**Candida albicans XOG1 – Glucan 1,3-beta-glucosidase**

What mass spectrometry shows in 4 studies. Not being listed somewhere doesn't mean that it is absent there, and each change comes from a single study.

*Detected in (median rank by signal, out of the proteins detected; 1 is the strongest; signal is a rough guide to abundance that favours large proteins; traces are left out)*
* cultured cells: #2100 of 3400 (2 studies, 1900 to 2200)

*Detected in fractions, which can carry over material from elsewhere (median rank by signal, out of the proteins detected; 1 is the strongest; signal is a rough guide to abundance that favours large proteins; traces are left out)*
* biofilm, extracellular vesicles: #49 of 400 (1 study)

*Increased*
* Candida albicans cells | gid5 deletion vs wild type | 2.9-fold (n=3)
* Candida albicans cells | gid4 deletion vs wild type, 15 min copper stress | 2.1-fold (n=3)

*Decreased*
* Candida albicans SC5314 cells | Spider medium vs YNB minimal medium | 3.9-fold (n=4)